# PTTG1IP – Pituitary tumor-transforming gene 1 protein-interacting protein in Homo sapiens (entries 1 to 254 of 509)

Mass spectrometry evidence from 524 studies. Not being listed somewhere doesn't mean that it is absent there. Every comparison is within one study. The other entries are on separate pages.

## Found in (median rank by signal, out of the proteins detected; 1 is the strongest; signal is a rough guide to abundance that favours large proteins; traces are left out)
* lung microvascular endothelial cells | rank 76 of 4600 (1 study)
* IMR-90 cells | rank 210 of 7500 (1 study)
* endothelial colony forming cells | rank 620 of 8300 (1 study)
* bronchoalveolar lavage fluid | rank 540 of 4600 (1 study)
* blood outgrowth endothelial cells | rank 740 of 8300 (1 study)
* lung endothelial cells | rank 770 of 8500 (1 study)
* liver endothelial cells | rank 790 of 8400 (1 study)
* semen | rank 360 of 1800 (1 study)
* NCI-H660 cells | rank 840 of 9500 (1 study)
* bone marrow mesenchymal stem cells | rank 370 of 1700 (1 study)
* kidney endothelial cells | rank 830 of 8500 (1 study)
* 3D bone model | rank 550 of 3300 (1 study)
* feces | rank 240 of 610 (1 study)
* brain endothelial cells | rank 900 of 8500 (1 study)
* chorionic villus | rank 250 of 680 (1 study)
* KM12 cells | rank 820 of 6700 (1 study)
* synovial fibroblasts | rank 700 of 4100 (2 studies, 330 to 1100)
* amniotic fluid cells | rank 590 of 2700 (1 study)
* HPAC cells | rank 740 of 4100 (2 studies, 200 to 1300)
* retinal pigment epithelium | rank 1000 of 7100 (1 study)
* iPSC-derived astrocytes | rank 1000 of 6900 (3 studies, 77 to 2200)
* MelJuSo cells | rank 1000 of 6700 (1 study)
* valve interstitial cells | rank 1100 of 7600 (1 study)
* RMG-1 cells | rank 670 of 2500 (1 study)
* tumor pericytes | rank 1000 of 5600 (1 study)
* Tig120 fibroblasts | rank 800 of 3500 (1 study)
* blood platelets | rank 800 of 3200 (3 studies, 550 to 2800)
* platelets | rank 830 of 3300 (6 studies, 600 to 1900)
* coronary artery smooth muscle cells | rank 930 of 4000 (1 study)
* aortic endothelial cells | rank 1200 of 6100 (2 studies, 1000 to 1300)
* bone marrow stromal cells | rank 810 of 2800 (2 studies, 550 to 1100)
* H441 cells | rank 1400 of 7600 (3 studies, 780 to 3200)
* blood neutrophils | rank 1000 of 3800 (7 studies, 350 to 2000)
* SW1990 cells | rank 1400 of 7000 (1 study)
* neural stem cells | rank 1500 of 8400 (2 studies, 700 to 2300)
* glioma stem cells | rank 1400 of 7000 (1 study)
* differentiated neural progenitor cells | rank 1300 of 5900 (1 study)
* DU145 cells | rank 1300 of 6200 (2 studies, 1300 to 1400)
* LS174T cells | rank 1400 of 6000 (1 study)
* cardiac endothelial cells | rank 1600 of 8400 (1 study)
* bone marrow mesenchymal stromal cells | rank 1400 of 5800 (1 study)
* hepatic stellate cells | rank 1500 of 6400 (1 study)
* iPSC-derived astrocytes (Homo sapiens with JC polyomavirus) | rank 1600 of 7600 (1 study)
* keratinocytes | rank 1200 of 4000 (2 studies, 750 to 1700)
* SiHa cells (Homo sapiens with Human papillomavirus type 16) | rank 1200 of 3900 (1 study)
* SK-MEL-239 cells | rank 1300 of 4700 (1 study)
* sputum | rank 980 of 2600 (1 study)
* 786-O cells | rank 780 of 1600 (1 study)
* urine | rank 890 of 2000 (3 studies, 560 to 890)
* EGI-1 cells | rank 1500 of 5800 (1 study)
* NCI-H292 cells | rank 1600 of 6000 (1 study)
* BT40 cells | rank 1400 of 4600 (1 study)
* C3A cells | rank 1200 of 3400 (1 study)
* umbilical vein endothelial cells | rank 1500 of 5400 (3 studies, 1100 to 4000)
* melanoma tumor | rank 1100 of 2700 (1 study)
* KM12C cells | rank 1700 of 6800 (1 study)
* SK-MEL-2 cells | rank 1700 of 6600 (1 study)
* HUVEC | rank 1800 of 7500 (4 studies, 1200 to 5500)
* Caki-1 cells | rank 1000 of 2200 (1 study)
* SW480 cells | rank 1800 of 6900 (7 studies, 940 to 4100)
* SK-MEL-28 cells | rank 1800 of 7000 (2 studies, 1200 to 2400)
* dermal fibroblasts | rank 1600 of 5700 (7 studies, 95 to 2900)
* VL-17A cells | rank 1700 of 6100 (1 study)
* myotubes | rank 1300 of 3700 (2 studies, 150 to 2500)
* SK-MEL-147 cells | rank 2000 of 8000 (1 study)
* astrocytes | rank 1500 of 4800 (2 studies, 720 to 2400)
* brain microvascular endothelial cells | rank 1600 of 4900 (3 studies, 1200 to 2300)
* choroid plexus organoids | rank 1800 of 6300 (1 study)
* iPSC-derived neural stem cells (Homo sapiens with Dengue virus) | rank 900 of 1500 (1 study)
* HT-1080 cells | rank 2100 of 8200 (3 studies, 1300 to 3600)
* SW620 cells | rank 1900 of 6700 (4 studies, 940 to 4100)
* placenta barrier model | rank 2000 of 7000 (1 study)
* LGG275 astrocytoma cells | rank 1700 of 5300 (1 study)
* mesangial cells | rank 1900 of 6800 (1 study)
* MIA PaCa-2 cells | rank 1900 of 6400 (6 studies, 1200 to 3500)
* AsPC-1 cells | rank 1500 of 4000 (3 studies, 1400 to 2400)
* RPTEC/TERT1 cells | rank 1500 of 4000 (1 study)
* SK-N-BE(2)-C cells | rank 1700 of 4700 (1 study)
* limbal epithelial stem cells | rank 1600 of 4100 (1 study)
* carotid atherosclerotic plaque | rank 1600 of 4400 (1 study)
* iPSC-derived microglia | rank 1700 of 4500 (2 studies, 390 to 3000)
* esophagus | rank 1100 of 1900 (1 study)
* iPSC-derived neurons | rank 2200 of 7500 (2 studies, 2000 to 2400)
* BLM cells | rank 2200 of 7700 (1 study)
* H226 cells | rank 1400 of 3100 (1 study)
* fibroblasts | rank 1700 of 4600 (2 studies, 860 to 2600)
* HMC3 cells | rank 2300 of 8100 (2 studies, 380 to 4200)
* HUVEC-CS cells | rank 2000 of 5900 (1 study)
* double-positive cells | rank 1900 of 5800 (1 study)
* articular chondrocytes | rank 2200 of 7200 (1 study)
* intestinal organoid monolayers (Homo sapiens with microbial community) | rank 2100 of 6300 (1 study)
* vertebra | rank 2000 of 5700 (1 study)
* coronary artery endothelial cells | rank 1800 of 4700 (3 studies, 1600 to 2800)
* sperm | rank 1800 of 4500 (4 studies, 930 to 5100)
* liver metastasis | rank 2200 of 7000 (1 study)
* patient-derived tumoroids | rank 2200 of 6600 (1 study)
* intermediate monocytes | rank 1700 of 4100 (1 study)
* iPSC-derived retinal pigment epithelium | rank 2300 of 7600 (1 study)
* proximal tubular epithelial cells | rank 2200 of 6400 (1 study)
* fibroblasts (Homo sapiens with Human betaherpesvirus 5) | rank 2300 of 6900 (1 study)
* CHME3 cells | rank 1700 of 3800 (1 study)
* neurons | rank 2100 of 5800 (1 study)
* Hs 578T cells | rank 2100 of 5800 (1 study)
* HepG2 cells | rank 2300 of 7200 (11 studies, middle half 1900 to 2900)
* skin fibroblasts | rank 2100 of 5700 (3 studies, 380 to 2300)
* THP-1 cells | rank 2200 of 6200 (5 studies, 1800 to 3500)
* induced hepatocytes | rank 2100 of 5900 (1 study)
* Hs 766T cells | rank 1400 of 2700 (1 study)
* HPAF-II cells | rank 1200 of 1900 (1 study)
* foreskin fibroblasts | rank 1900 of 4800 (1 study)
* HFF-1 cells | rank 2300 of 6500 (2 studies, 1700 to 2800)
* U-87 MG cells | rank 1500 of 3000 (3 studies, 1400 to 1700)
* iPSC-derived cardioids | rank 1900 of 4600 (1 study)
* BEAS-2B cells | rank 2000 of 5100 (2 studies, 750 to 3300)
* CD8+ T cells | rank 1500 of 2900 (1 study)
* low-grade serous ovarian carcinoma cell lines | rank 2100 of 5500 (1 study)
* CD4+ T cells | rank 2500 of 7700 (2 studies, 2100 to 2900)
* monocytes | rank 1700 of 3400 (2 studies, 1600 to 1700)
* blood | rank 1700 of 3400 (1 study)
* Caco-2 cells | rank 2100 of 5200 (3 studies, 1200 to 3700)
* Huh7 cells | rank 2500 of 7600 (7 studies, 860 to 4100)
* trophectoderm-like cells | rank 2700 of 8600 (1 study)
* lung tumor | rank 2400 of 6600 (3 studies, 1100 to 2500)
* pancreatic duct-like organoids | rank 2100 of 5200 (2 studies, 1400 to 2800)
* Huh7 cells (Homo sapiens with Severe acute respiratory syndrome coronavirus 2) | rank 2600 of 7600 (1 study)
* jejunal enteroids | rank 2500 of 6700 (1 study)
* skin organoid epidermis | rank 2500 of 7100 (1 study)
* MDA-MB-435 cells | rank 1400 of 2000 (1 study)
* leukemic stem/progenitor cells | rank 2700 of 7800 (1 study)
* pancreatic stellate cells | rank 2000 of 4200 (1 study)
* neural progenitor cells | rank 2600 of 7300 (3 studies, 1000 to 3800)
* SF188 cells | rank 1600 of 2800 (1 study)
* T-ALL cells | rank 2600 of 7500 (1 study)
* ACHN cells | rank 1800 of 3400 (1 study)
* astrocytes (Homo sapiens with Human immunodeficiency virus 1 with Severe acute respiratory syndrome coronavirus 2) | rank 2300 of 5600 (1 study)
* Panc-1 cells | rank 2500 of 6600 (5 studies, 1200 to 3500)
* prostate | rank 1600 of 2500 (1 study)
* cancer-associated fibroblasts | rank 2500 of 6700 (2 studies, 2400 to 2700)
* diffuse intrinsic pontine glioma cells | rank 1800 of 3300 (1 study)
* pericytes (Homo sapiens with Severe acute respiratory syndrome coronavirus 2) | rank 2500 of 6500 (1 study)
* CD4+ CAR-T cells | rank 2200 of 5100 (1 study)
* MCF7 cells | rank 2500 of 6100 (10 studies, middle half 2200 to 4100)
* hepatocyte-like cells | rank 1800 of 3300 (1 study)
* AML cells | rank 2600 of 6300 (2 studies, 2100 to 3000)
* A431 cells | rank 2900 of 7900 (3 studies, 2600 to 4500)
* H4 cells | rank 2300 of 5100 (1 study)
* SK-HEP-1 cells | rank 2000 of 3600 (1 study)
* WM239A cells | rank 2800 of 7200 (1 study)
* 1321N1 cells | rank 3400 of 11000 (1 study)
* astrocytes (Homo sapiens with Severe acute respiratory syndrome coronavirus 2) | rank 2500 of 5600 (1 study)
* ECRF24 cells | rank 1900 of 3300 (1 study)
* MDA-MB-231 cells | rank 2300 of 4900 (21 studies, middle half 1100 to 2900)
* HEL cells | rank 2500 of 5500 (1 study)
* Ewing sarcoma cells | rank 2800 of 7300 (1 study)
* liver sinusoidal endothelial cells | rank 2800 of 6800 (1 study)
* kidney | rank 1800 of 2900 (1 study)
* RPE1 cells | rank 1900 of 3000 (1 study)
* pericytes (Homo sapiens with Human immunodeficiency virus 1 with Severe acute respiratory syndrome coronavirus 2) | rank 2700 of 6500 (1 study)
* thoracic aorta | rank 2800 of 6800 (1 study)
* lung | rank 3200 of 8800 (3 studies, 1800 to 4900)
* BT-549 cells | rank 2600 of 5900 (4 studies, 390 to 4100)
* NCI-H1975 cells | rank 3000 of 7900 (1 study)
* pancreatic cancer cells | rank 2700 of 6300 (1 study)
* A549 cells | rank 2900 of 7000 (10 studies, middle half 2000 to 3600)
* K562 cells | rank 2900 of 6900 (9 studies, middle half 1700 to 3200)
* kidney tubular epithelial cells | rank 3300 of 9200 (1 study)
* breast tumor | rank 2400 of 4900 (1 study)
* Caki-2 cells | rank 2000 of 3300 (1 study)
* jejunal enterocytes | rank 2800 of 6200 (1 study)
* SCC61 cells | rank 2000 of 3300 (1 study)
* HFFF-TERT fibroblasts (Homo sapiens with Vaccinia virus) | rank 2900 of 6900 (2 studies, 2700 to 3200)
* liver spheroids | rank 2700 of 5900 (1 study)
* BJ-5ta cells | rank 2900 of 6400 (1 study)
* skin mast cells | rank 1900 of 2900 (1 study)
* adrenal gland | rank 2800 of 6300 (1 study)
* Mono-Mac-6 cells | rank 2800 of 6000 (1 study)
* LPS141 cells | rank 2900 of 6600 (1 study)
* adipose tissue mast cells | rank 2000 of 3000 (1 study)
* SW480 and SW620 cells | rank 2200 of 3700 (1 study)
* Jurkat cells | rank 3200 of 7500 (3 studies, 1800 to 5100)
* HEK293 cells | rank 3100 of 7100 (15 studies, middle half 1900 to 4300)
* prostate cancer cells | rank 3400 of 8400 (2 studies, 1700 to 5000)
* colon organoids | rank 3200 of 7500 (1 study)
* acute myeloid leukemia cells | rank 2400 of 4300 (1 study)
* A549-ACE2 cells | rank 2800 of 5700 (1 study)
* mesenchymal stem cells | rank 2900 of 6300 (3 studies, 1700 to 4400)
* KM12SM cells | rank 3000 of 6700 (1 study)
* SIG-M5 cells | rank 2900 of 5800 (1 study)
* pancreatic tumor | rank 3400 of 8200 (2 studies, 3100 to 3800)
* induced pluripotent stem cells | rank 3400 of 8000 (6 studies, 1300 to 6200)
* cardiac organoids | rank 2700 of 5000 (2 studies, 2100 to 3300)
* LS1034 cells | rank 3400 of 7900 (1 study)
* KM12L4a cells | rank 2900 of 5600 (1 study)
* high-grade glioma | rank 2600 of 4600 (1 study)
* lung adenocarcinoma cells | rank 3300 of 7100 (2 studies, 2800 to 3700)
* melanoma | rank 3300 of 7300 (3 studies, 1100 to 5000)
* pericytes | rank 3100 of 6500 (1 study)
* A673 cells | rank 3100 of 6300 (1 study)
* U251 cells | rank 2900 of 5400 (3 studies, 800 to 3600)
* ovarian carcinoma | rank 2600 of 4400 (1 study)
* MV4-11 cells | rank 2600 of 4300 (3 studies, 1800 to 3700)
* AML blasts | rank 3000 of 5800 (2 studies, 2900 to 3100)
* HFFF-TERT fibroblasts | rank 3300 of 6900 (2 studies, 2900 to 3700)
* skull | rank 2800 of 5100 (1 study)
* COR-L24 cells | rank 3600 of 8500 (1 study)
* colorectal cancer organoids | rank 3200 of 6400 (1 study)
* A549 cells (Homo sapiens with Influenza A virus) | rank 3700 of 8800 (2 studies, 2300 to 5200)
* A-498 cells | rank 2900 of 5300 (2 studies, 2000 to 3800)
* gastric cancer cell lines | rank 3400 of 7500 (1 study)
* liver | rank 3000 of 5800 (4 studies, 2700 to 3500)
* monocyte-derived macrophages | rank 3000 of 5700 (4 studies, 1000 to 4600)
* metastatic pancreatic ductal adenocarcinoma tumor | rank 3300 of 7000 (1 study)
* LNCaP cells | rank 3400 of 7400 (2 studies, 3100 to 3800)
* peripheral blood AML blasts | rank 3000 of 5500 (1 study)
* OKF6/TERT1 cells | rank 2600 of 4100 (1 study)
* AGS cells | rank 2900 of 5300 (3 studies, 2600 to 4400)
* peripheral blood leukemia cells | rank 3000 of 5600 (3 studies, 2800 to 3200)
* MFM223 and MDA-MB-231 cells | rank 3400 of 6900 (1 study)
* OECM-1 cells | rank 3300 of 6700 (1 study)
* C-28/I2 cells | rank 2500 of 3800 (1 study)
* SU.86.86 cells | rank 3600 of 7900 (1 study)
* LX-2 cells | rank 3500 of 7300 (2 studies, 2400 to 4500)
* UM-UC-3 cells | rank 2900 of 5200 (1 study)
* THP-1 macrophages | rank 2900 of 5200 (2 studies, 2200 to 3700)
* endothelial cells | rank 2700 of 4300 (1 study)
* MCF10A cells | rank 3500 of 7300 (4 studies, 790 to 5700)
* hTERT RPE-1 cells | rank 3500 of 7100 (3 studies, 1400 to 4600)
* cholangiocytes | rank 3600 of 7500 (1 study)
* colon goblet cells | rank 3400 of 6800 (1 study)
* intestinal epithelial cell monolayers | rank 3100 of 5500 (1 study)
* A549-ACE2 cells (Homo sapiens with Severe acute respiratory syndrome-related coronavirus) | rank 3100 of 5700 (1 study)
* HL-60 cells | rank 3100 of 5500 (2 studies, 2800 to 3400)
* Caco-2 cells (Homo sapiens with Severe acute respiratory syndrome coronavirus 2) | rank 3600 of 7400 (1 study)
* microglia | rank 3600 of 7200 (1 study)
* jejunal mucosa | rank 3400 of 6400 (1 study)
* 22Rv1 cells | rank 3300 of 6100 (2 studies, 3200 to 3400)
* T47D cells | rank 3000 of 4800 (1 study)
* 293T cells | rank 3700 of 7600 (1 study)
* SNU-C5 cells (Homo sapiens with Escherichia coli) | rank 4100 of 9100 (1 study)
* U-937 cells | rank 3300 of 5800 (3 studies, 2100 to 3500)
* 293T cells (Homo sapiens with Severe acute respiratory syndrome coronavirus 2) | rank 3800 of 7600 (1 study)
* A549-ACE2 cells (Homo sapiens with Severe acute respiratory syndrome coronavirus 2) | rank 3300 of 5700 (1 study)
* SK-OV-3 cells | rank 2700 of 3900 (1 study)
* mobilized peripheral blood CD34+ cells | rank 4000 of 8300 (1 study)
* RCC4 cells | rank 3500 of 6300 (1 study)
* PC-3 cells | rank 3600 of 6900 (5 studies, 510 to 5200)
* ARPE-19 cells | rank 4000 of 8300 (1 study)
* ME-1 cells | rank 3400 of 5800 (1 study)
* OCI-AML3 cells | rank 3200 of 5200 (2 studies, 2900 to 3500)
* EBC-1 cells | rank 3700 of 7100 (1 study)
* BT-474 cells | rank 3100 of 4800 (1 study)
* HEL92.1.7 cells | rank 3400 of 5800 (1 study)
* PL-21 cells | rank 3400 of 5700 (1 study)
* HFFF-TERT fibroblasts (Homo sapiens with human cytomegalovirus) | rank 3800 of 7300 (1 study)